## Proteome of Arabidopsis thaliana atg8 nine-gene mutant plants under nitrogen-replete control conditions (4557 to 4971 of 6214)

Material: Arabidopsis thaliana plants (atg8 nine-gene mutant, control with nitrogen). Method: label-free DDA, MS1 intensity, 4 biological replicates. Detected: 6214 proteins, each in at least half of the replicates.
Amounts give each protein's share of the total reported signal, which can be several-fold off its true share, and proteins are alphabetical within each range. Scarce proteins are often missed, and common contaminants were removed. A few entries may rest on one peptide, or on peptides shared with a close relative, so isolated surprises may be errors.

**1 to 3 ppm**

| gene name | protein id | protein |
| --- | --- | --- |
| 2A6 | Q43383 | 1-aminocyclopropane-1-carboxylate oxidase homolog 5 |
| AAE15 | Q8W471 | Long-chain-fatty-acid--[acyl-carrier-protein] ligase AEE15, chloroplastic |
| ACD11 | O64587 | Accelerated cell death 11 |
| ADT5 | Q9FNJ8 | Arogenate dehydratase 5, chloroplastic |
| AE7 | Q9C9G6 | Protein AE7 |
| AIH | Q8GWW7 | Agmatine deiminase |
| ALKBH10B | Q9ZT92 | RNA demethylase ALKBH10B |
| ALPHA-ADR | Q8LPL6 | AP-2 complex subunit alpha-1 |
| AMC1 | Q7XJE6 | Metacaspase-1 |
| AMSH3 | Q5PNU3 | AMSH-like ubiquitin thioesterase 3 |
| AOX1A | Q39219 | Ubiquinol oxidase 1a, mitochondrial |
| APXT | Q42593 | L-ascorbate peroxidase T, chloroplastic |
| ARAC3 | Q38912 | Rac-like GTP-binding protein ARAC3 |
| ASHR2 | Q9ZUM9 | Histone-lysine N-methyltransferase ASHR2 |
| At1g01920 | AT1G01920 | SET domain-containing protein |
| At1g02020 | AT1G02020 | Nitroreductase family protein |
| At1g02360 | AT1G02360 | Glycoside hydrolase family 19 catalytic domain-containing protein |
| At1g02370 | Q9FZ24 | Pentatricopeptide repeat-containing protein At1g02370, mitochondrial |
| At1g03760 | AT1G03760 | Prefoldin chaperone subunit family protein |
| AT1G04130.1 | AT1G04130.1 | tetratricopeptide repeat 2 |
| At1g04350 | P93824 | 1-aminocyclopropane-1-carboxylate oxidase homolog 6 |
| At1g06640 | Q9C5K7 | 1-aminocyclopropane-1-carboxylate oxidase homolog 2 |
| At1g07210 | AT1G07210 | Small ribosomal subunit protein bS18c |
| At1g08880 | O04848 | Probable histone H2AXa |
| At1g09390 | O80522 | GDSL esterase/lipase At1g09390 |
| At1g12930 | AT1G12930 | Exportin-1/Importin-beta-like domain-containing protein |
| At1g13190 | AT1G13190 | F3F19.21 protein |
| AT1G15420.1 | AT1G15420.1 | LANT-SPECIFIC COMPONENT OF THE PRE- rRNA PROCESSING COMPLEX1 |
| At1g15480 | Q9XI21 | Pentatricopeptide repeat-containing protein At1g15480, mitochondrial |
| At1g18440 | Q8GW64 | Peptidyl-tRNA hydrolase, chloroplastic |
| At1g18660 | AT1G18660 | IAN9-ASSOCIATED PROTEIN1 |
| At1g19000 | AT1G19000 | (thale cress) hypothetical protein |
| At1g19690 | AT1G19690 | At1g19690 |
| At1g19880 | AT1G19880 | PLASTICITY OF ROSETTE TO NITROGEN 1 |
| At1g20760 | AT1G20760 | Arabidopsis thaliana EH domain containing protein 1 |
| At1g21670 | AT1G21670 | (thale cress) hypothetical protein |
| At1g26320 | AT1G26320 | Zinc-binding dehydrogenase family protein |
| At1g27752 | AT1G27752 | Ubiquitin system component Cue protein |
| At1g28670 | Q38894 | GDSL esterase/lipase At1g28670 |
| At1g29840 | AT1G29840 | Alpha/beta-Hydrolases superfamily protein |
| At1g29980 | AT1G29980 | Uncharacterized protein T1P2.9 |
| At1g30070 | AT1G30070 | Calcyclin-binding protein |
| At1g30820 | AT1G30820 | CTP synthase 1 |
| At1g36320 | AT1G36320 | Uncharacterized protein |
| At1g44920 | AT1G44920 | T12C22.21 protein |
| At1g47840 | Q9FZG4 | Hexokinase-like 1 protein |
| At1g48200 | AT1G48200 | At1g48200 |
| At1g48460 | AT1G48460 | Uncharacterized protein |
| At1g48570 | AT1G48570 | RanBP2-type domain-containing protein |
| AT1G51850.2 | AT1G51850.2 | stress induced factor 2 |
| At1g52390 | AT1G52390 | unknown protein |
| At1g52780 | AT1G52780 | RING-type E3 ubiquitin transferase |
| AT1G53165.3 | AT1G53165.3 |  |
| AT1G54380.1 | AT1G54380.1 |  |
| At1g58280 | F4IBB2 | Phosphoglycerate mutase-like protein 2 |
| At1g63010 | Q2V4F9 | SPX domain-containing membrane protein At1g63010 |
| At1g64930 | AT1G64930 | cytochrome P450, family 87, subfamily A, polypeptide 7 |
| At1g65000 | AT1G65000 | At1g65000 |
| At1g65560 | AT1G65560 | Zinc-binding dehydrogenase family protein |
| At1g66180 | AT1G66180 | Peptidase A1 domain-containing protein |
| At1g66250 | Q9C7U5 | Glucan endo-1,3-beta-glucosidase 2 |
| At1g68330 | AT1G68330 | At1g68330 |
| At1g68680 | AT1G68680 | At1g68680 |
| At1g68730 | AT1G68730 | DNL-type domain-containing protein |
| At1g69030 | AT1G69030 | BSD domain-containing protein |
| At1g71790 | Q9M9G7 | F-actin-capping protein subunit beta |
| At1g72230 | AT1G72230 | (thale cress) hypothetical protein |
| At1g78010 | AT1G78010 | TrmE-type G domain-containing protein |
| At1g79260 | O64527 | Peroxynitrite isomerase Rv2717c |
| At1g79540 | Q9SAJ5 | Pentatricopeptide repeat-containing protein At1g79540 |
| At1g80930 | AT1G80930 | At1g80930/F23A5_23 |
| At2g03780 | AT2G03780 | At2g03780 |
| At2g13440 | AT2G13440 | Glucose-inhibited division family A protein |
| At2g15220 | AT2G15220 | Plant basic secretory protein (BSP) family protein |
| At2g17060 | AT2G17060 | ADP-ribosyl cyclase/cyclic ADP-ribose hydrolase |
| At2g18510 | AT2G18510 | EMBRYO DEFECTIVE 2444 |
| At2g19490 | Q9ZUP2 | DNA repair protein recA homolog 3, mitochondrial |
| At2g20440 | AT2G20440 | Ypt/Rab-GAP domain of gyp1p superfamily protein |
| At2g24280 | AT2G24280 | Alpha/beta-Hydrolases superfamily protein |
| At2g32850 | AT2G32850 | non-specific serine/threonine protein kinase |
| At2g34460 | Q8H124 | Uncharacterized protein At2g34460, chloroplastic |
| At2g35330 | AT2G35330 | PP2CA interacting RING finger protein 1 |
| At2g37400 | AT2G37400 | Uncharacterized protein |
| At2g44510 | O64885 | Protein BCCIP homolog |
| AT2G45510.1 | AT2G45510.1 | cytochrome P450, family 704, subfamily A, polypeptide 2 |
| AT2G45730.1 | AT2G45730.1 | tRNA methyltransferase 6 |
| At2g46000 | AT2G46000 | At2g46000 |
| At2g46780 | AT2G46780 | RRM domain-containing protein |
| At3g01560 | AT3G01560 | Proline-rich receptor-like kinase, putative (DUF1421) |
| AT3G01740.1 | AT3G01740.1 |  |
| At3g05180 | Q9MAA1 | GDSL esterase/lipase At3g05180 |
| At3g05190 | Q8W0Z7 | Branched-chain-amino-acid aminotransferase-like protein 1 |
| At3g06320 | AT3G06320 | 50S ribosomal protein L33, chloroplastic |
| At3g09580 | AT3G09580 | (thale cress) hypothetical protein |
| At3g09890 | AT3G09890 | (thale cress) hypothetical protein |
| At3g10020 | AT3G10020 | HYPOXIA RESPONSE UNKNOWN PROTEIN 26 |
| At3g10250 | AT3G10250 | Histidine-tRNA ligase |
| AT3G11450.1 | AT3G11450.1 | ZUOTIN-RELATED FACTOR 1a, gonidialess A/Zuotin related factor A1 |
| At3g12345 | AT3G12345 | (thale cress) hypothetical protein |
| AT3G13180.1 | AT3G13180.1 | tRNA methyltransferase 4e |
| AT3G13200.1 | AT3G13200.1 | EMBRYO DEFECTIVE 2769 |
| AT3G13740.3 | AT3G13740.3 |  |
| At3g15350 | AT3G15350 | AT3g15350/K7L4_15 |
| AT3G15480.1 | AT3G15480.1 |  |
| At3g20100 | AT3G20100 | cytochrome P450, family 705, subfamily A, polypeptide 19 |
| At3g21400 | AT3G21400 | Dynein beta chain, ciliary protein |
| At3g22220 | AT3G22220 | HAT transposon superfamily |
| AT3G22950.2 | AT3G22950.2 | modified transport to the vacuole 8, ADP-ribosylation factor like 5, ADP-ribosylation factor C1 |
| AT3G24200.2 | AT3G24200.2 |  |
| At3g25290 | Q9LSE7 | Cytochrome b561 and DOMON domain-containing protein At3g25290 |
| At3g25750 | Q9LS04 | Putative F-box protein At3g25750 |
| At3g27230 | AT3G27230 | At3g27230 |
| At3g43540 | AT3G43540 | Initiation factor 4F subunit (DUF1350) |
| At3g47040 | AT3G47040 | Glycosyl hydrolase family protein |
| At3g49320 | AT3G49320 | Metal-dependent protein hydrolase |
| At3g51250 | Q9SD22 | Senescence/dehydration-associated protein At3g51250 |
| At3g52570 | AT3G52570 | AT3g52570/F22O6_50 |
| AT3G54200.1 | AT3G54200.1 |  |
| At3g55160 | AT3G55160 | Thyroid Adenoma Associated |
| At3g55430 | AT3G55430 | glucan endo-1,3-beta-D-glucosidase |
| AT3G56430.1 | AT3G56430.1 | AtTim21-like 2 |
| AT3G57000.1 | AT3G57000.1 |  |
| At3g58530 | Q8LB33 | F-box protein At3g58530 |
| AT3G58676.1 | AT3G58676.1 | unknown protein |
| At3g61200 | AT3G61200 | Thioesterase domain-containing protein |
| At3g61490 | AT3G61490 | Polygalacturonase Clade F 9 |
| At3g62920 | AT3G62920 | (thale cress) hypothetical protein |
| At4g00780 | AT4G00780 | MATH domain-containing protein |
| AT4G02850.1 | AT4G02850.1 | D-amino acid racemase1 |
| At4g02880 | AT4G02880 | ELKS/Rab6-interacting/CAST family protein |
| At4g04940 | AT4G04940 | Transducin family protein / WD-40 repeat family protein |
| AT4G10060.2 | AT4G10060.2 | GlcCer-degrading enzyme (glucosylceramidase) 3 |
| At4g11060 | Q84J78 | Single-stranded DNA-binding protein, mitochondrial |
| At4g11790 | AT4G11790 | Uncharacterized protein AT4g11790 |
| At4g12770 | Q0WQ57 | Auxilin-related protein 2 |
| AT4G14060.1 | AT4G14060.1 |  |
| At4g14600 | Q8VXX9 | Bet1-like protein At4g14600 |
| At4g15930 | AT4G15930 | Dynein light chain |
| AT4G16330.2 | AT4G16330.2 |  |
| At4g16510 | AT4G16510 | YbaK/aminoacyl-tRNA synthetase-associated domain-containing protein |
| AT4G17140.3 | AT4G17140.3 |  |
| At4g22490 | AT4G22490 | RCc3-like protein |
| At4g22530 | AT4G22530 | S-adenosyl-L-methionine-dependent methyltransferases superfamily protein |
| At4g25730 | AT4G25730 | tRNA methyltransferase 7b |
| At4g26310 | AT4G26310 | Elongation factor P (EF-P) family protein |
| At4g27120 | Q94C53 | DDRGK domain-containing protein 1 |
| At4g27270 | Q6NQE2 | Probable NAD(P)H dehydrogenase (quinone) FQR1-like 1 |
| At4g28300 | AT4G28300 | Formin-like protein (DUF1421) |
| At4g28450 | AT4G28450 | DDB1- and CUL4-associated factor 13 |
| At4g28480 | AT4G28480 | DNAJ heat shock family protein |
| At4g31080 | AT4G31080 | LUNAPARK2.1, LUNAPARK2, LUNAPARK2.2, LUNAPARK A |
| AT4G32210.1 | AT4G32210.1 | succinate dehydrogenase 3-2 |
| At4g32590 | AT4G32590 | 2Fe-2S ferredoxin-type domain-containing protein |
| At4g34290 | AT4G34290 | (thale cress) hypothetical protein |
| At4g34412 | AT4G34412 | At4g34412 |
| At4g34480 | Q9M069 | Glucan endo-1,3-beta-glucosidase 7 |
| At4g36210 | AT4G36210 | Transmembrane/coiled-coil protein (DUF726) |
| At4g38410 | AT4G38410 | At4g38410 |
| At4g39680 | AT4G39680 | SAP domain-containing protein |
| AT4G39960.2 | AT4G39960.2 | DNA J protein A5 |
| At5g01800 | AT5G01800 | Pulmonary surfactant-associated protein B |
| At5g02130 | AT5G02130 | Short and Swollen Root 1 |
| AT5G03880.1 | AT5G03880.1 |  |
| At5g07360 | AT5G07360 | Amidase family protein |
| At5g10770 | Q8S9J6 | Aspartyl protease family protein At5g10770 |
| At5g11240 | AT5G11240 | Nuclear Glucose-responsive WD40 protein1, GLUCOSE HYPERSENSITIVE 40 |
| At5g13260 | AT5G13260 | Coiled-coil domain-containing protein SCD2 |
| At5g14170 | Q9FMT4 | SWI/SNF complex component SNF12 homolog |
| At5g14240 | AT5G14240 | Uncharacterized protein At5g14240 |
| At5g14720 | AT5G14720 | MITOGEN-ACTIVATED PROTEIN KINASE KINASE KINASE KINASE4, TARGET OF TEMPERATURE3 |
| At5g16010 | AT5G16010 | 3-oxo-5-alpha-steroid 4-dehydrogenase family protein |
| At5g16870 | AT5G16870 | peptidyl-tRNA hydrolase |
| At5g19240 | Q84VZ5 | Uncharacterized GPI-anchored protein At5g19240 |
| AT5G19290.1 | AT5G19290.1 |  |
| At5g23390 | AT5G23390 | AT5g23390/T32G24_2 |
| At5g26880 | AT5G26880 | AGAMOUS-like 26 |
| At5g27970 | AT5G27970 | ARM repeat superfamily protein |
| AT5G36080.1 | AT5G36080.1 |  |
| At5g42765 | AT5G42765 | Uncharacterized protein |
| At5g45590 | AT5G45590 | (thale cress) hypothetical protein |
| AT5G45790.2 | AT5G45790.2 |  |
| At5g48840 | Q9FKB3 | Pantoate--beta-alanine ligase |
| At5g49900 | AT5G49900 | Non-lysosomal glucosylceramidase |
| At5g50180 | AT5G50180 | (thale cress) hypothetical protein |
| At5g51140 | Q9LU60 | RNA pseudouridine synthase 7 |
| At5g52960 | AT5G52960 | (thale cress) hypothetical protein |
| AT5G55210.1 | AT5G55210.1 | Hygromycin-Sensitive 1 |
| At5g59140 | AT5G59140 | Elongin-C |
| At5g59960 | AT5G59960 | K-stimulated pyrophosphate-energized sodium pump protein |
| At5g61240 | AT5G61240 | Cf-5 disease resistance protein-like |
| At5g61820 | AT5G61820 | Stress up-regulated Nod 19 protein |
| At5g62290 | Q9LVA7 | Chloride conductance regulatory protein ICln |
| At5g63010 | AT5G63010 | Diphthine methyltransferase |
| At5g63440 | Q8GWQ6 | UPF0235 protein At5g63440 |
| At5g64180 | AT5G64180 | Tropomyosin |
| At5g64816 | Q8L8Q8 | Uncharacterized protein At5g64816 |
| At5g66550 | AT5G66550 | Maf-like protein |
| ATE1 | Q9ZT48 | Arginyl-tRNA--protein transferase 1 |
| ATO | Q9FG01 | Splicing factor SF3a60 homolog |
| ATR2 | Q9SUM3 | NADPH--cytochrome P450 reductase 2 |
| BAT1 | Q9SZ58 | Brassinosteroid-related acyltransferase 1 |
| BETAC-AD | O81742 | Beta-adaptin-like protein C |
| BGAL5 | Q9MAJ7 | Beta-galactosidase 5 |
| BGLU1 | Q3ECW8 | Beta-glucosidase 1 |
| BHLH125 | Q9LQ08 | Transcription factor bHLH125 |
| BIG1 | F4JSZ5 | Brefeldin A-inhibited guanine nucleotide-exchange protein 1 |
| BRM | Q6EVK6 | ATP-dependent helicase BRM |
| BSK8 | Q9FHD7 | Serine/threonine-protein kinase BSK8 |
| BSL3 | Q9SHS7 | Serine/threonine-protein phosphatase BSL3 |
| CALS9 | Q9SFU6 | Callose synthase 9 |
| CASP | Q9LS42 | Protein CASP |
| CASP1 | Q9SIH4 | Casparian strip membrane protein 1 |
| CBP60B | Q9FKL6 | Calmodulin-binding protein 60 B |
| CESA1 | O48946 | Cellulose synthase A catalytic subunit 1 [UDP-forming] |
| CHL | Q9STS7 | Chloroplastic lipocalin |
| CHR11 | Q8RWY3 | ISWI chromatin-remodeling complex ATPase CHR11 |
| CID11 | Q9LPI5 | Polyadenylate-binding protein-interacting protein 11 |
| CID7 | O64843 | Polyadenylate-binding protein-interacting protein 7 |
| CIP7 | O80386 | COP1-interacting protein 7 |
| COG0212 | Q9SRE0 | 5-formyltetrahydrofolate cyclo-ligase-like protein COG0212 |
| COG7 | Q9FGN0 | Conserved oligomeric Golgi complex subunit 7 |
| COV1 | F4IUE7 | Protein CONTINUOUS VASCULAR RING 1 |
| CPN60B4 | Q9C667 | Chaperonin 60 subunit beta 4, chloroplastic |
| CRR41 | Q9C685 | Protein CHLORORESPIRATORY REDUCTION 41, chloroplastic |
| CRWN3 | Q9CA42 | Protein CROWDED NUCLEI 3 |
| CSLE1 | Q8VZK9 | Cellulose synthase-like protein E1 |
| CTN | F4I2J8 | Splicing factor Cactin |
| CTR1 | Q05609 | Serine/threonine-protein kinase CTR1 |
| CuAOgamma2 | Q9M2B9 | Amine oxidase [copper-containing] gamma 2 |
| CXE7 | Q9ZQ91 | Probable carboxylesterase 7 |
| CXXS1 | Q8LDI5 | Thioredoxin-like protein CXXS1 |
| CYP71B5 | O65784 | Cytochrome P450 71B5 |
| CYS4 | Q84WT8 | Cysteine proteinase inhibitor 4 |
| DCAF1 | Q9M086 | DDB1- and CUL4-associated factor homolog 1 |
| DCL | Q9C642 | Protein DCL homolog, chloroplastic |
| DHAPRD | Q9SCX9 | Glycerol-3-phosphate dehydrogenase [NAD(+)] 1, chloroplastic |
| DHFS | F4JYE9 | Dihydrofolate synthetase |
| DIN4 | Q9LDY2 | 2-oxoisovalerate dehydrogenase subunit beta 2, mitochondrial |
| DIR14 | Q9T019 | Dirigent protein 14 |
| DRT100 | Q00874 | DNA damage-repair/toleration protein DRT100 |
| DUF2 | F4I8W1 | DUF724 domain-containing protein 2 |
| ECA2 | O23087 | Calcium-transporting ATPase 2, endoplasmic reticulum-type |
| ELP5 | F4IQJ2 | Elongator complex protein 5 |
| EMB1417 | Q8LG95 | Pentatricopeptide repeat-containing protein At4g21190 |
| EMB506 | Q9SQK3 | Ankyrin repeat domain-containing protein EMB506, chloroplastic |
| ENGASE1 | F4JZC2 | Cytosolic endo-beta-N-acetylglucosaminidase 1 |
| ENODL17 | Q39131 | Early nodulin-like protein 17 |
| ERF084 | Q9M8M5 | Ethylene-responsive transcription factor ERF084 |
| EXLA1 | Q9LZT4 | Expansin-like A1 |
| EXO | Q9ZPE7 | Protein EXORDIUM |
| FAB1D | Q9XID0 | Putative 1-phosphatidylinositol-3-phosphate 5-kinase FAB1D |
| FAD7 | P46310 | sn-2 acyl-lipid omega-3 desaturase (ferredoxin), chloroplastic |
| FAX7 | O64847 | Protein FATTY ACID EXPORT 7 |
| FER2 | Q9SRL5 | Ferritin-2, chloroplastic |
| FH20 | Q9FLQ7 | Formin-like protein 20 |
| FLD | Q9CAE3 | Protein FLOWERING LOCUS D |
| FOLB1 | Q9SF23 | Dihydroneopterin aldolase 1 |
| FT | Q9SXZ2 | Protein FLOWERING LOCUS T |
| GN | Q42510 | ARF guanine-nucleotide exchange factor GNOM |
| GNA1 | Q9LFU9 | Glucosamine 6-phosphate N-acetyltransferase |
| GOS12 | O22151 | Golgi SNAP receptor complex member 1-2 |
| GSTF11 | Q96324 | Glutathione S-transferase F11 |
| GSTL1 | Q6NLB0 | Glutathione S-transferase L1 |
| GSTU22 | Q8GYM1 | Glutathione S-transferase U22 |
| GSTU4 | Q9ZW27 | Glutathione S-transferase U4 |
| HHP2 | Q84N34 | Heptahelical transmembrane protein 2 |
| HIPL2 | Q94F08 | HIPL2 protein |
| HSP70-18 | Q9C7X7 | Heat shock 70 kDa protein 18 |
| HY2 | Q9SR43 | Phytochromobilin:ferredoxin oxidoreductase, chloroplastic |
| INVA | Q9FXA8 | Alkaline/neutral invertase A, mitochondrial |
| IP5P15 | Q84W55 | Type II inositol polyphosphate 5-phosphatase 15 |
| IP5P3 | Q8H0Z6 | Type IV inositol polyphosphate 5-phosphatase 3 |
| IQD31 | Q8L4D8 | Protein IQ-DOMAIN 31 |
| IQM4 | O64851 | IQ domain-containing protein IQM4 |
| IRX10L | Q940Q8 | Probable beta-1,4-xylosyltransferase IRX10L |
| KCS8 | Q4V3C9 | 3-ketoacyl-CoA synthase 8 |
| LAC3 | Q56YT0 | Laccase-3 |
| LACS2 | Q9XIA9 | Long chain acyl-CoA synthetase 2 |
| LCR7 | P82722 | Putative defensin-like protein 139 |
| LON2 | O64948 | Lon protease homolog 2, peroxisomal |
| LPPG | Q6NLA5 | Lipid phosphate phosphatase gamma |
| LSF2 | Q9SRK5 | Phosphoglucan phosphatase LSF2, chloroplastic |
| LSM1B | Q8LFL8 | Sm-like protein LSM1B |
| MAK3 | O80438 | N-alpha-acetyltransferase MAK3 |
| MES7 | O80472 | Methylesterase 7 |
| MFT | Q9XFK7 | Protein MOTHER of FT and TFL1 |
| ML5 | Q8VWF5 | Protein MEI2-like 5 |
| MPH1 | Q9FL44 | Protein MAINTENANCE OF PSII UNDER HIGH LIGHT 1 |
| NADP-ME1 | O82191 | NADP-dependent malic enzyme 1 |
| NDC1 | Q8GXR9 | Alternative NAD(P)H-ubiquinone oxidoreductase C1, chloroplastic/mitochondrial |
| NDX | F4JI44 | Nodulin homeobox |
| NOI4 | O22633 | Protein NOI4 |
| NTMC2T6.1 | Q93XX4 | C2 domain-containing protein At1g53590 |
| NUDT11 | Q8LET2 | Nudix hydrolase 11 |
| ORP3A | Q9LZM1 | Oxysterol-binding protein-related protein 3A |
| OS9 | Q8GWH3 | Protein OS-9 homolog |
| PAC | Q39089 | Protein PALE CRESS, chloroplastic |
| PAE12 | Q9SFF6 | Pectin acetylesterase 12 |
| PAE5 | Q9SR22 | Pectin acetylesterase 5 |
| PAI2 | Q42527 | N-(5'-phosphoribosyl)anthranilate isomerase 2, chloroplastic |
| PAP9 | Q9ZQ81 | Probable inactive purple acid phosphatase 9 |
| PAT04 | Q9M1K5 | Probable protein S-acyltransferase 4 |
| PAT24 | Q52T38 | Protein S-acyltransferase 24 |
| PDL2 | Q6QJ72 | Pterin-4-alpha-carbinolamine dehydratase 2, mitochondrial |
| PDP3 | Q9FNE4 | PWWP domain-containing protein 3 |
| PER16 | Q96518 | Peroxidase 16 |
| PER51 | Q9SZE7 | Peroxidase 51 |
| PER53 | Q42578 | Peroxidase 53 |
| PER54 | Q9FG34 | Peroxidase 54 |
| PEX14 | Q9FXT6 | Peroxisomal membrane protein PEX14 |
| PEX19-2 | Q94EI3 | Peroxisome biogenesis protein 19-2 |
| PFK2 | Q9FIK0 | ATP-dependent 6-phosphofructokinase 2 |
| PHB6 | Q9SIL6 | Prohibitin-6, mitochondrial |
| PI4KA1 | Q9SXA1 | Phosphatidylinositol 4-kinase alpha 1 |
| PID | O64682 | Protein kinase PINOID |
| PIRL4 | Q9SVW8 | Plant intracellular Ras-group-related LRR protein 4 |
| PKL | Q9S775 | CHD3-type chromatin-remodeling factor PICKLE |
| PLGG1 | Q9FVQ4 | Plastidal glycolate/glycerate translocator 1, chloroplastic |
| PLMT | Q9SAH5 | Phosphatidyl-N-methylethanolamine N-methyltransferase |
| PME1 | Q43867 | Pectinesterase 1 |
| PMEI7 | Q9SB37 | Pectinesterase inhibitor 7 |
| PMP22 | Q9ZS51 | Peroxisomal membrane protein PMP22 |
| PMS1 | Q941I6 | DNA mismatch repair protein PMS1 |
| PNP2 | Q9S7G6 | Polyribonucleotide nucleotidyltransferase 2, mitochondrial |
| PP16-1 | Q9M2T2 | 16 kDa phloem protein 1 |
| PP2A8 | Q9FHE9 | Protein PHLOEM PROTEIN 2-LIKE A8 |
| PPD3 | Q9S720 | PsbP domain-containing protein 3, chloroplastic |
| PPX1 | P48529 | Serine/threonine-protein phosphatase PP-X isozyme 1 |
| PRA1A1 | Q9LZM7 | PRA1 family protein A1 |
| PRIN2 | Q9XIK0 | Protein PLASTID REDOX INSENSITIVE 2, chloroplastic |
| PRT1 | Q8LBL5 | E3 ubiquitin-protein ligase PRT1 |
| PSAK | Q9SUI5 | Photosystem I reaction center subunit psaK, chloroplastic |
| psbL | P60129 | Photosystem II reaction center protein L |
| PU1 | Q8GTR4 | Pullulanase 1, chloroplastic |
| PUB19 | O80742 | U-box domain-containing protein 19 |
| PUX3 | Q9SUG6 | Plant UBX domain-containing protein 3 |
| PVA21 | Q9LVU1 | Vesicle-associated protein 2-1 |
| QUA3 | Q93W95 | Probable pectin methyltransferase QUA3 |
| RABA1F | Q9FJH0 | Ras-related protein RABA1f |
| RABA5B | Q9SRS5 | Ras-related protein RABA5b |
| RABD2C | Q9SEH3 | Ras-related protein RABD2c |
| RABE1A | O24466 | Ras-related protein RABE1a |
| RABH1E | Q9LFT9 | Ras-related protein RABH1e |
| RBM25 | Q8VY15 | RNA-binding motif protein 25 |
| RD19C | Q9SUL1 | Probable cysteine protease RD19C |
| RER1C | Q9ZWI7 | Protein RER1C |
| RGLG1 | Q9SS90 | E3 ubiquitin-protein ligase RGLG1 |
| RICE1 | Q9SF21 | Protein RISC-INTERACTING CLEARING 3'-5' EXORIBONUCLEASE 1 |
| RLP19 | Q9ZUK3 | Receptor-like protein 19 |
| RLT1 | F4HY56 | Homeobox-DDT domain protein RLT1 |
| RNL | Q0WL81 | tRNA ligase 1 |
| ROSY1 | Q9AST8 | MD-2-related lipid-recognition protein ROSY1 |
| RPL21M | Q8L9A0 | Large ribosomal subunit protein bL21m |
| RPP2C | Q9LH85 | Large ribosomal subunit protein P2x |
| RPS15AE | Q9M0E0 | Small ribosomal subunit protein uS8my |
| RPS7 | P92557 | Small ribosomal subunit protein uS7m |
| RS2Z32 | Q9FYB7 | Serine/arginine-rich splicing factor RS2Z32 |
| RTNLB8 | Q9SS37 | Reticulon-like protein B8 |
| SAC8 | Q96328 | Phosphoinositide phosphatase SAC8 |
| SAMC1 | Q94AG6 | S-adenosylmethionine carrier 1, chloroplastic/mitochondrial |
| SBT3.5 | Q9MAP7 | Subtilisin-like protease SBT3.5 |
| SBTI1.1 | Q84WS0 | Subtilisin-like protease SBT1.1 |
| SCD1 | Q8RXA7 | DENN domain and WD repeat-containing protein SCD1 |
| SCL30 | Q8L3X8 | Serine/arginine-rich SC35-like splicing factor SCL30 |
| SIP1-1 | Q9M8W5 | Aquaporin SIP1-1 |
| SKIP | O80653 | SNW/SKI-interacting protein |
| SMAP1 | Q9T0H2 | Small acidic protein 1 |
| SNAP33 | Q9S7P9 | SNAP25 homologous protein SNAP33 |
| SPI | F4HZB2 | Protein SPIRRIG |
| SPPL3 | Q4V3B8 | Signal peptide peptidase-like 3 |
| SQE4 | O65403 | Squalene epoxidase 4 |
| SRF6 | Q9C8M9 | Protein STRUBBELIG-RECEPTOR FAMILY 6 |
| SRK2B | Q9C958 | Serine/threonine-protein kinase SRK2B |
| SRK2G | P43292 | Serine/threonine-protein kinase SRK2G |
| SS4 | Q0WVX5 | Probable starch synthase 4, chloroplastic/amyloplastic |
| SSL4 | Q9SD07 | Protein STRICTOSIDINE SYNTHASE-LIKE 4 |
| STR15 | Q38853 | Rhodanese-like domain-containing protein 15, chloroplastic |
| SUS3 | Q9M111 | Sucrose synthase 3 |
| SUVH9 | Q9T0G7 | Histone-lysine N-methyltransferase family member SUVH9 |
| SWEETIE | F4HRS2 | Protein SWEETIE |
| SYP43 | Q9SUJ1 | Syntaxin-43 |
| TAF15B | Q94KD0 | Transcription initiation factor TFIID subunit 15b |
| TERT | Q9SPU7 | Telomerase reverse transcriptase |
| TGD2 | Q9LTR2 | Protein TRIGALACTOSYLDIACYLGLYCEROL 2, chloroplastic |
| TGG4 | Q8GRX1 | Myrosinase 4 |
| THO1 | Q93VM9 | THO complex subunit 1 |
| THO2 | F4IAT2 | THO complex subunit 2 |
| THO7B | Q9M8T6 | THO complex subunit 7B |
| TIC22L | F4J469 | Protein TIC 22-like, chloroplastic |
| TIM14-3 | Q9LYY2 | Mitochondrial import inner membrane translocase subunit TIM14-3 |
| TL20.3 | Q8H1Q1 | Thylakoid lumenal protein TL20.3, chloroplastic |
| TMK3 | Q9SIT1 | Receptor-like kinase TMK3 |
| TMK4 | Q9LK43 | Receptor-like kinase TMK4 |
| TOC132 | Q9SLF3 | Translocase of chloroplast 132, chloroplastic |
| TON1B | Q9FQ24 | Protein TONNEAU 1b |
| TPR1 | Q0WV90 | Topless-related protein 1 |
| TPR2 | Q9LRZ0 | Topless-related protein 2 |
| TTM1 | Q9C9B9 | Inorganic pyrophosphatase TTM1 |
| UBP10 | Q9ZSB5 | Ubiquitin carboxyl-terminal hydrolase 10 |
| UGE2 | Q9T0A7 | UDP-glucose 4-epimerase 2 |
| UGE3 | Q8LDN8 | Bifunctional UDP-glucose 4-epimerase and UDP-xylose 4-epimerase 3 |
| UGT74E2 | Q9SYK9 | UDP-glycosyltransferase 74E2 |
| UGT76C4 | Q9FI98 | UDP-glycosyltransferase 76C4 |
| UGT86A2 | Q9ZUV0 | UDP-glycosyltransferase 86A2 |
| UXS6 | Q9ZV36 | UDP-glucuronic acid decarboxylase 6 |
| VAMP712 | Q9SIQ9 | Vesicle-associated membrane protein 712 |
| VIP4 | Q9FNQ0 | Protein LEO1 homolog |
| VIP6 | B5X0I6 | Protein CTR9 homolog |
| VPS33 | Q94KJ7 | Vacuolar protein-sorting-associated protein 33 homolog |
| VPS35B | F4I0P8 | Vacuolar protein sorting-associated protein 35B |
| VPS37-2 | Q3EBL9 | Vacuolar protein-sorting-associated protein 37 homolog 2 |
| VSR3 | O80977 | Vacuolar-sorting receptor 3 |
| WAV2 | Q8RXP6 | Alpha/beta hydrolase domain-containing protein WAV2 |
| WDL4 | Q9SJ62 | Protein WVD2-like 4 |
| WPP1 | Q9FMH6 | WPP domain-containing protein 1 |